Col6a6, Collagen alpha-6(VI) chain, Mus musculus

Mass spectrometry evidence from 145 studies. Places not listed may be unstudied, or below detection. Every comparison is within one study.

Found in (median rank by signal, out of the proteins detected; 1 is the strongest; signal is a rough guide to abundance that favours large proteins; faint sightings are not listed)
• thoracic aorta — #270 of 7900 (1 study)
• aortic root — #190 of 2400 (1 study)
• diaphragm — #420 of 6100 (1 study)
• superior mesenteric artery — #390 of 2400 (1 study)
• right atrium — #590 of 5500 (2 studies, 540 to 640)
• aortic arch — #400 of 1900 (2 studies, 310 to 490)
• tendon — #640 of 3600 (1 study)
• right ventricle — #760 of 4900 (3 studies, 760 to 1600)
• back skin — #660 of 3600 (1 study)
• left atrium — #810 of 5300 (2 studies, 670 to 950)
• epididymal white adipose tissue — #840 of 5500 (4 studies, 470 to 1200)
• forepaw — #680 of 3500 (1 study)
• aorta — #690 of 3600 (5 studies, 320 to 1200)
• gastrocnemius muscle — #640 of 3100 (6 studies, 480 to 1900)
• muscle — #780 of 3500 (2 studies, 630 to 920)
• gonadal adipose tissue — #1100 of 6400 (1 study)
• left ventricle — #1000 of 4800 (5 studies, 940 to 2500)
• heart — #1000 of 4100 (25 studies, middle half 730 to 1400)
• heart left ventricle — #880 of 2900 (7 studies, 350 to 2600)
• back skin dermis — #740 of 1900 (1 study)
• skeletal muscle — #1000 of 3700 (12 studies, middle half 900 to 1800)
• subcutaneous white adipose tissue — #1500 of 7100 (2 studies, 1400 to 1500)
• ear dermis — #780 of 2000 (1 study)
• quadriceps muscle — #1000 of 3100 (3 studies, 550 to 1500)
• MIN6 cells — #1800 of 8300 (1 study)
• triceps brachii muscle — #880 of 2000 (1 study)
• heart infarct border zone — #1100 of 2900 (1 study)
• lacrimal gland — #770 of 1500 (1 study)
• submandibular gland — #1300 of 3900 (1 study)
• sciatic nerve — #1700 of 6700 (4 studies, 1000 to 2400)
• skin — #1500 of 5400 (2 studies, 420 to 2600)
• sublingual gland — #1300 of 3900 (1 study)
• adipose tissue — #1700 of 6500 (1 study)
• full-grown oocytes — #1400 of 3800 (2 studies, 1300 to 1500)
• RAW264.7 cells (Mus musculus with Streptococcus suis) — #1200 of 2800 (1 study)
• mini-oocytes — #1800 of 6000 (1 study)
• cortical GFP-negative cells — #1600 of 4700 (1 study)
• tibialis anterior muscle — #1000 of 2000 (3 studies, 860 to 1100)
• thymus — #2100 of 7900 (2 studies)
• pancreas — #2100 of 7400 (2 studies, 1900 to 2400)
• muscle-tendon junction — #1600 of 3400 (1 study)
• pancreatic islets — #2300 of 7200 (4 studies, 270 to 3100)
• cardiomyocytes — #2100 of 5800 (2 studies, 930 to 3300)
• gonadal white adipocytes — #2700 of 7600 (1 study)
• soleus muscle — #2100 of 4900 (4 studies, 1100 to 2700)
• oocytes — #1900 of 3600 (4 studies, 1200 to 2800)
• visceral adipose tissue — #2800 of 6300 (2 studies, 2500 to 3000)
• brown adipose tissue — #2700 of 6000 (3 studies, 1800 to 5500)
• spleen — #3100 of 7400 (4 studies, 1600 to 5100)
• kidney — #3300 of 7900 (3 studies, 1900 to 5400)
• ovary — #3100 of 6900 (2 studies, 2700 to 3500)
• liver — #3300 of 7000 (17 studies, middle half 2600 to 4600)
• B cells — #2400 of 3400 (1 study)
• MII oocytes — #2800 of 4200 (2 studies, 1900 to 3600)
• mammary xenograft tumor (Homo sapiens with Mus musculus) — #4000 of 8100 (1 study)
• cardiac outflow tract — #3500 of 6200 (1 study)
• testis — #4300 of 8400 (3 studies, 3800 to 6100)
• subcutaneous adipose tissue — #4600 of 8700 (1 study)
• lung — #3900 of 5700 (5 studies, 1600 to 6200)
• brain — #4600 of 7400 (2 studies, 2400 to 6800)
• IMG microglial cells — #5300 of 8100 (1 study)

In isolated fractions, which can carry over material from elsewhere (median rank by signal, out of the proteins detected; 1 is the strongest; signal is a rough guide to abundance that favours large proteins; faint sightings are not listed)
• adipocytes, extracellular vesicles — #53 of 1000 (1 study)
• heart, decellularized extracellular matrix — #87 of 2600 (1 study)
• pancreas, extracellular matrix — #45 of 200 (1 study)
• prostate dorsolateral lobe, extracellular matrix — #130 of 1200 (1 study)
• pancreas, extracellular matrix-enriched fraction — #220 of 1200 (1 study)
• heart, membranes — #1100 of 4900 (1 study)
• gonadal white adipocytes, culture medium — #1300 of 6900 (1 study)
• heart left ventricle, soluble fraction — #1400 of 5500 (1 study)

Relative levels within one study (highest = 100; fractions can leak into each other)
• right atrium 100, left atrium 58, right ventricle 25, left ventricle 9
• tendon 100, muscle-tendon junction 18, skeletal muscle 17
• liver 100, kidney 92, brain 51
• gonadal adipose tissue 100, subcutaneous white adipose tissue 66, heart 54, skeletal muscle 41, down to stomach 12
• sciatic nerve 100, paw skin 17, dorsal root ganglion 9

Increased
• whole aorta of Srf-floxed mice treated with tamoxifen; smooth muscle Srf knockout vs Cre-negative control: 1.6× (n=6)
• brown adipose tissue of mice; Emc3 knockout vs floxed control: 2.9× (n=3)
• decellularized extracellular matrix of heart tissue from mice; aged (24 months) vs young (2 months): 2× (n=3)
• livers of adult female mice after 24 h fasting; hepatocyte Tsc1 knockout with RagA GTP vs wild type: 2.1× (n=4)
• matrix vesicles isolated from extracellular matrix of MC3T3-E1 mouse osteoblast cultures; day 21 vs day 7 of osteogenic differentiation: 1.5× (n=3)
• oocytes isolated from mouse ovaries; postnatal day 15 vs day 10: 1.7× (n=6)
• pancreatic islets of female mice; beta-cell Vps41 knockout vs floxed control: 1.6× (n=3)
• skeletal muscle of C57BL/6N mice; CAG-TFAM overexpression vs control: 2.2× (n=4)

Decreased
• adipocyte-derived extracellular vesicles from epididymal white adipose tissue of male C57BL/6J mice, isolated by ultracentrifugation; obese vs lean mice, ultracentrifugation-isolated AdEVs: 3.5× (n=4)
• adipocyte-derived extracellular vesicles from epididymal white adipose tissue of male C57BL/6J mice, isolated by size-exclusion chromatography; obese vs lean mice, SEC-isolated AdEVs: 3.3× (n=4)
• aorta arch of adult male Ldlr-/- mice; high-fat diet vs normal chow diet: 2.1× (n=5)
• aorta of Ldlr-deficient mice; high-fat diet vs regular chow diet, 6 months: 1.9× (n=4)
• blastocysts from C57BL/6J female x PWK/PhJ male mice, cultured in vitro from 8-cell embryos vs full-grown oocytes of C57BL/6J female mice; blastocyst vs full-grown oocyte: quantified only in Full-grown oocyte (n=2)
• brown adipose tissue of adult mice; germline Ucp1 knockout vs wild type: 1.3× (n=8)
• interscapular brown adipose tissue of mice; high-fat diet vs normal chow diet: 2.2× (n=4)
• medium conditioned for 24 h by gonadal white adipose tissue adipocytes from high-fat-diet-fed mice; medium from Atg7 knockout adipocytes vs medium from wild type adipocytes, both on high-fat diet: 2.4× (n=4)
• heart of young mice; cardiac-specific Cox10 knockout vs wild type: 1.7× (n=5)
• kidney of adult male C57Bl6 mice; 30% caloric restriction vs ad libitum feeding, both with vehicle: quantified only in ad libitum (n=5)
• paw skin (dermis and epidermis) of C57BL/6J mice; 14-week-old vs 4-week-old females: 2.2× (n=4)
• right ventricle of mice; Pkp2 conditional knockout vs control: 1.6× (n=5)
• sciatic nerve of 4-week-old female mice; spared nerve injury vs sham surgery, 7 days after: 1.7× (n=6)
• sciatic nerve of 4-week-old female mice; spared nerve injury vs sham surgery, 14 days after: 1.6× (n=5)
• subcutaneous white adipose tissue of male C57BL/6J mice; cold (5 °C) vs thermoneutral (30 °C), 3 weeks: 1.7× (n=5)

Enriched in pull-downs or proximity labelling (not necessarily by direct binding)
• anti-DBT immunoprecipitates from heart lysates of mice; DBT antibody IP vs IgG IP, wild-type mice: quantified only in DBT IP WT (n=3)

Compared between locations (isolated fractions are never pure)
• Mus musculus; GFP-positive interneurons vs GFP-negative cells, both sham: 2.8× higher (n=6)
• Mus musculus; kidney vs brain: 1.8× higher (n=2)
• heart tissue of mice; left atrium vs left ventricle: 5.4× higher (n=3)
• Mus musculus; liver vs brain: 1.9× higher (n=2)
• heart tissue of mice; right atrium vs right ventricle: 4.1× higher (n=3)
• soleus muscle of mice, dissected into parts; tendon vs central muscle: 5.9× higher (n=4)
• soleus muscle of mice, dissected into parts; tendon vs muscle-tendon junction: 5.1× higher (n=4)